Homo sapiens EXD2, Exonuclease 3'-5' domain-containing protein 2 [Q9NVH0] (entries 1 to 205 of 410)

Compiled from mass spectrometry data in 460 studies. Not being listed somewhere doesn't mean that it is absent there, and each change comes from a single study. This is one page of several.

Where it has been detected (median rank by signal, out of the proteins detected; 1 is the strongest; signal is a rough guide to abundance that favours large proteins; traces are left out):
• MelJuSo cells — no. 720 of 6700 (1 study)
• Merkel cell carcinoma xenograft tumor (Homo sapiens with Mus musculus) — no. 1500 of 11000 (1 study)
• cancer-associated fibroblasts — no. 1300 of 6400 (1 study)
• iPSC-derived neural cells — no. 1500 of 8300 (1 study)
• differentiated neural progenitor cells — no. 1400 of 5900 (1 study)
• D283 Med cells — no. 1900 of 9600 (1 study)
• MCF7 and T47D cells — no. 1700 of 7400 (1 study)
• dermal microvascular endothelial cells — no. 1700 of 6500 (1 study)
• Flp-In T-REx 293 cells — no. 1900 of 8300 (1 study)
• PC-3 cells — no. 1700 of 6600 (8 studies, middle half 1500 to 1900)
• LGG275 astrocytoma cells — no. 1700 of 5300 (1 study)
• TT cells — no. 2200 of 8100 (1 study)
• PEO1 cells — no. 1900 of 6300 (1 study)
• fibroblasts (Homo sapiens with human cytomegalovirus) — no. 2000 of 6600 (1 study)
• GSC456 glioblastoma stem cells — no. 2100 of 7000 (1 study)
• proximal tubular epithelial cells — no. 2000 of 6400 (1 study)
• patient-derived tumoroids — no. 2100 of 6600 (1 study)
• KYSE-270 cells — no. 2300 of 8300 (1 study)
• WaGa cells (Homo sapiens with Merkel cell polyomavirus) — no. 1700 of 4200 (1 study)
• OV231 cells — no. 2200 of 7200 (1 study)
• valve interstitial cells — no. 2300 of 7600 (1 study)
• embryoid bodies — no. 2600 of 9500 (1 study)
• A-498 cells — no. 2300 of 7400 (1 study)
• SU.86.86 cells — no. 2500 of 7900 (1 study)
• SCC13 cells — no. 1900 of 4400 (1 study)
• induced hepatocytes — no. 2200 of 5900 (1 study)
• COR-L24 cells — no. 2700 of 8500 (1 study)
• fibroblasts (Homo sapiens with Human betaherpesvirus 5) — no. 2400 of 6900 (1 study)
• cancer cell lines — no. 2500 of 6900 (2 studies, 1600 to 3300)
• ARPE-19 cells — no. 2700 of 8300 (1 study)
• fibroblasts (Homo sapiens with Murine respirovirus) — no. 2600 of 7300 (1 study)
• PSN1 cells — no. 2800 of 8900 (1 study)
• PeTa cells — no. 1800 of 3700 (1 study)
• Hs 578T cells — no. 2300 of 5800 (1 study)
• SK-BR-3 cells — no. 2300 of 5700 (2 studies, 2300 to 2400)
• iPSC-derived endothelial cells — no. 2600 of 6700 (1 study)
• KBM-7 cells — no. 2800 of 7500 (1 study)
• 1BR3-hTERT cells — no. 2700 of 7400 (1 study)
• DAOY cells — no. 2500 of 5900 (2 studies, 2000 to 3000)
• 92-1 cells — no. 1800 of 2900 (1 study)
• RPMI-8226 cells — no. 2600 of 6200 (2 studies, 2500 to 2700)
• SW1463 cells — no. 3100 of 8600 (1 study)
• NCI-H1975 cells — no. 3000 of 7900 (1 study)
• cerebral organoids — no. 2700 of 6800 (5 studies, 1500 to 4100)
• NCI-H2030 cells — no. 2500 of 5600 (2 studies, 2100 to 2900)
• SNU-C5 cells (Homo sapiens with Escherichia coli) — no. 3200 of 9100 (1 study)
• diffuse intrinsic pontine glioma cells — no. 1900 of 3300 (1 study)
• astrocytes (Homo sapiens with Human immunodeficiency virus 1 with Severe acute respiratory syndrome coronavirus 2) — no. 2500 of 5600 (1 study)
• UPMM3 cells — no. 1900 of 3200 (1 study)
• A549 cells (Homo sapiens with Simian adenovirus Y25 with Severe acute respiratory syndrome coronavirus 2) — no. 2700 of 6400 (1 study)
• A549 cells (Homo sapiens with Human adenovirus C serotype 5) — no. 2500 of 5600 (1 study)
• cardiac organoids — no. 2400 of 5000 (2 studies, 1100 to 3700)
• fibroblasts — no. 2900 of 7000 (2 studies, 2600 to 3100)
• MKL-1 cells (Homo sapiens with Merkel cell polyomavirus) — no. 2100 of 3900 (1 study)
• MCF-7 cells — no. 2800 of 6500 (18 studies, middle half 2000 to 3200)
• head and neck squamous cell carcinoma tumor — no. 3300 of 9200 (1 study)
• exocrine pancreas — no. 2600 of 5800 (2 studies, 2000 to 3300)
• HaCaT cells (Homo sapiens with Human alphaherpesvirus 1) — no. 2600 of 5800 (1 study)
• iPSC-derived astrocytes — no. 2900 of 6800 (4 studies, 1100 to 3200)
• MCF7-TR cells — no. 2000 of 3100 (1 study)
• BT-474 cells — no. 2700 of 6100 (3 studies, 1800 to 2800)
• OVCAR-3 cells — no. 3300 of 8700 (2 studies, 2300 to 4200)
• N/TERT-1 keratinocytes — no. 2900 of 6900 (1 study)
• iPSC-derived neuronal cells — no. 3100 of 7600 (1 study)
• iPSC-derived neurons — no. 3000 of 6900 (3 studies, 1900 to 3700)
• Ewing sarcoma xenograft tumors (Homo sapiens with Mus musculus) — no. 2700 of 5600 (1 study)
• astrocytes — no. 2700 of 5600 (1 study)
• SNU-C5 cells — no. 3200 of 8000 (1 study)
• astrocytes (Homo sapiens with Severe acute respiratory syndrome coronavirus 2) — no. 2700 of 5600 (1 study)
• cultured breast cell line — no. 3000 of 6900 (1 study)
• T-REx-293 cells — no. 3400 of 8900 (1 study)
• bone marrow mesenchymal stromal cells — no. 2500 of 4800 (2 studies, 1600 to 3400)
• VCaP cells — no. 2900 of 6300 (2 studies, 2600 to 3200)
• A549-ACE2 cells — no. 2900 of 6300 (1 study)
• LX-2 cells — no. 3100 of 7300 (2 studies, 2100 to 4100)
• SW1990 cells — no. 3100 of 7000 (1 study)
• prefrontal cortex — no. 3400 of 8500 (1 study)
• iPSC-derived cardiac cells — no. 3000 of 6800 (1 study)
• HEK293T cells — no. 3000 of 6400 (21 studies, middle half 2600 to 3800)
• brain — no. 2800 of 5700 (2 studies, 2400 to 3200)
• mesangial cells — no. 3100 of 6800 (1 study)
• breast tumor — no. 2600 of 4700 (4 studies, 1900 to 4100)
• HLE-B3 cells — no. 2600 of 4600 (1 study)
• A549 cells (Homo sapiens with Influenza A virus) — no. 3600 of 8800 (2 studies, 2700 to 4400)
• foreskin fibroblasts — no. 3600 of 9000 (1 study)
• CD4+ T cells — no. 3300 of 7700 (1 study)
• skin fibroblasts — no. 3300 of 7300 (2 studies, 1000 to 5500)
• glioblastoma cells — no. 3200 of 7200 (3 studies, 3100 to 4000)
• A431 cells — no. 3400 of 8000 (2 studies, 2800 to 4000)
• A549-ACE2 cells (Homo sapiens with Severe acute respiratory syndrome coronavirus 2) — no. 3100 of 6300 (1 study)
• medulloblastoma tumor — no. 3500 of 8300 (1 study)
• kidney tubular epithelial cells — no. 3700 of 9200 (1 study)
• bronchial epithelial cells — no. 2400 of 3700 (1 study)
• BE(2)-C cells — no. 3400 of 7400 (1 study)
• soleus muscle — no. 3000 of 5800 (1 study)
• BT-20 cells — no. 3500 of 8100 (1 study)
• OVCAR-8 cells — no. 3200 of 6600 (1 study)
• iPSC-derived macrophages — no. 3300 of 7200 (2 studies, 3100 to 3600)
• LNCaP cells — no. 3200 of 6400 (4 studies, 1400 to 3700)
• OMM2.3 cells — no. 2300 of 3300 (1 study)
• pericytes — no. 3200 of 6500 (1 study)
• GAMG cells — no. 3300 of 7000 (2 studies, 2200 to 4500)
• ovarian clear cell carcinoma cells — no. 3100 of 6100 (1 study)
• cortical organoids — no. 3000 of 5500 (2 studies, 2800 to 3100)
• SK-MEL-28 cells — no. 4200 of 11000 (1 study)
• prostate cancer cells — no. 3700 of 8400 (2 studies, 3000 to 4300)
• LS1034 cells — no. 3600 of 7900 (1 study)
• HEK293 cells — no. 3400 of 7100 (29 studies, middle half 2900 to 3700)
• Calu-3 cells (Homo sapiens with Severe acute respiratory syndrome coronavirus 2) — no. 3500 of 7400 (3 studies, 3200 to 4900)
• SCaBER cells — no. 3000 of 5400 (1 study)
• 293T cells — no. 3500 of 7600 (1 study)
• induced pluripotent stem cells — no. 3600 of 7800 (13 studies, middle half 3300 to 4900)
• MCF10A cells — no. 3500 of 7200 (5 studies, 2200 to 3900)
• NCI-H1568 cells — no. 3500 of 7200 (1 study)
• KM12 cells — no. 3100 of 5500 (2 studies, 2900 to 3200)
• granulosa cells — no. 3000 of 5200 (2 studies, 2300 to 3700)
• induced neurons — no. 3600 of 7600 (3 studies, 3000 to 5300)
• AGS cells — no. 3000 of 5300 (3 studies, 2100 to 3100)
• retinal pigment epithelium — no. 3500 of 7100 (1 study)
• 293T cells (Homo sapiens with Severe acute respiratory syndrome coronavirus 2) — no. 3600 of 7600 (1 study)
• prostate cancer organoids — no. 3500 of 7100 (1 study)
• colorectal tumor — no. 3800 of 8000 (2 studies, 640 to 6900)
• Ishikawa cells — no. 3100 of 5400 (2 studies, 2700 to 3400)
• urothelial cells (Homo sapiens with BK polyomavirus) — no. 3700 of 7500 (1 study)
• iPSC-derived cardiomyocytes — no. 3900 of 8500 (2 studies, 3700 to 4100)
• Huh7 cells (Homo sapiens with MERS coronavirus) — no. 3500 of 6900 (1 study)
• NCI-H929 cells — no. 3900 of 8500 (1 study)
• SW480 cells — no. 3500 of 6900 (7 studies, 1600 to 4900)
• pericytes (Homo sapiens with Severe acute respiratory syndrome coronavirus 2) — no. 3400 of 6500 (1 study)
• medulloblastoma — no. 3700 of 7700 (2 studies, 3500 to 4000)
• hepatic stellate cells — no. 3400 of 6400 (1 study)
• endothelial colony forming cells — no. 3900 of 8300 (1 study)
• A549-hACE2 cells — no. 3500 of 6700 (1 study)
• Caco-2 cells (Homo sapiens with Severe acute respiratory syndrome coronavirus 2) — no. 3700 of 7400 (1 study)
• Huh7 cells — no. 3700 of 7400 (7 studies, 3000 to 5800)
• pericytes (Homo sapiens with Human immunodeficiency virus 1 with Severe acute respiratory syndrome coronavirus 2) — no. 3500 of 6500 (1 study)
• SW620 cells — no. 3700 of 7200 (2 studies, 3300 to 4000)
• SaOS-2 cells — no. 3200 of 5400 (2 studies, 2100 to 4200)
• A549 cells — no. 3700 of 7200 (17 studies, middle half 3200 to 4000)
• urothelial cells — no. 3800 of 7500 (1 study)
• A549-hACE2 cells (Homo sapiens with Severe acute respiratory syndrome coronavirus 2) — no. 3600 of 6700 (1 study)
• DLD-1 cells — no. 4100 of 8900 (3 studies, 3500 to 5100)
• mobilized peripheral blood CD34+ cells — no. 4000 of 8300 (1 study)
• embryonic stem cells — no. 4000 of 8100 (4 studies, 2000 to 5600)
• KM12L4a cells — no. 3300 of 5600 (1 study)
• MIA PaCa-2 cells — no. 3600 of 6800 (3 studies, 2900 to 4100)
• SH-SY5Y cells — no. 3800 of 7500 (11 studies, middle half 3500 to 4200)
• bone marrow plasma cells — no. 3400 of 5900 (1 study)
• KCNR cells — no. 4100 of 8700 (1 study)
• LS180 cells — no. 4600 of 11000 (1 study)
• colorectal cancer organoids — no. 3500 of 6300 (2 studies, 3200 to 3900)
• GP2d cells — no. 3500 of 6200 (1 study)
• cholangiocytes — no. 3900 of 7500 (1 study)
• NCI-H660 cells — no. 4300 of 9500 (1 study)
• hippocampal graft (Homo sapiens with Mus musculus) — no. 3900 of 7600 (1 study)
• A2780 cells — no. 3900 of 7600 (2 studies)
• exocrine pancreas parenchyma — no. 3400 of 5900 (1 study)
• kidney cortex — no. 3500 of 6200 (1 study)
• LM2 cells — no. 3900 of 7400 (1 study)
• EBC-1 cells — no. 3800 of 7100 (1 study)
• JJN-3 cells — no. 4100 of 8400 (1 study)
• Calu-3 cells — no. 3900 of 7400 (2 studies, 2900 to 4900)
• pancreatic neuroendocrine neoplasm — no. 3800 of 7000 (1 study)
• HUVEC — no. 3900 of 7500 (4 studies, 2400 to 4800)
• osteoblasts — no. 3800 of 7100 (1 study)
• renal proximal tubular epithelial cells — no. 3900 of 7500 (1 study)
• HFFF-TERT fibroblasts (Homo sapiens with Human betaherpesvirus 5) — no. 3800 of 7000 (2 studies, 3200 to 4300)
• HCT-15 cells — no. 3300 of 5400 (1 study)
• SUM159PT cells — no. 3600 of 6400 (2 studies, 3000 to 4200)
• lentoid bodies — no. 4200 of 8700 (1 study)
• dermal fibroblasts — no. 3500 of 5900 (1 study)
• LNCaP AI cells — no. 3700 of 6700 (1 study)
• T47D cells — no. 3500 of 5900 (3 studies, 2600 to 4400)
• lung microvascular endothelial cells — no. 3100 of 4600 (1 study)
• iPSC-derived myoblasts — no. 3500 of 5700 (1 study)
• MAST109 cells — no. 4300 of 8700 (1 study)
• renal proximal tubular epithelial cells (Homo sapiens with BK polyomavirus) — no. 4000 of 7500 (1 study)
• dermal lymphatic endothelial cells — no. 3100 of 4600 (1 study)
• double-positive cells — no. 3500 of 5800 (1 study)
• breast — no. 3500 of 5900 (1 study)
• PNT1A cells — no. 3400 of 5300 (1 study)
• HFFF-TERT fibroblasts (Homo sapiens with human cytomegalovirus) — no. 3500 of 5800 (1 study)
• osteosarcoma cells — no. 3900 of 7100 (1 study)
• DU145 cells — no. 3600 of 6000 (1 study)
• white matter — no. 3800 of 6900 (1 study)
• HaCaT cells — no. 4200 of 8400 (3 studies, 2800 to 4400)
• RC-K8 cells — no. 4100 of 7800 (1 study)
• Huh7 cells (Homo sapiens with Severe acute respiratory syndrome coronavirus 2) — no. 4100 of 7600 (1 study)
• SK-N-BE(2) cells (Homo sapiens with Human alphaherpesvirus 3) — no. 3500 of 5600 (1 study)
• skin tumor — no. 3800 of 6500 (1 study)
• cervical squamous cell carcinoma cells — no. 3700 of 6300 (1 study)
• ovarian tumor — no. 4200 of 8100 (2 studies, 3800 to 4600)
• pancreatic islets — no. 3900 of 6900 (1 study)
• HCT116 cells — no. 3800 of 6700 (12 studies, middle half 3000 to 4400)
• lung — no. 4600 of 9800 (2 studies, 3900 to 5400)
• gastric cancer cell lines — no. 4100 of 7500 (1 study)
• NB1 cells — no. 4300 of 8300 (2 studies, 4000 to 4600)
• telencephalic organoids — no. 3600 of 5900 (1 study)
• BT-549 cells — no. 4000 of 7200 (2 studies, 3200 to 4800)
• neurons — no. 3600 of 5800 (1 study)
• BLM cells — no. 4200 of 7700 (1 study)
• giant cell tumor of bone cells — no. 4000 of 7000 (1 study)
• VL-17A cells — no. 3700 of 6100 (1 study)
• kidney tubules — no. 3400 of 5000 (1 study)
• MDA-MB-231 cells — no. 4600 of 9300 (5 studies, 3200 to 6600)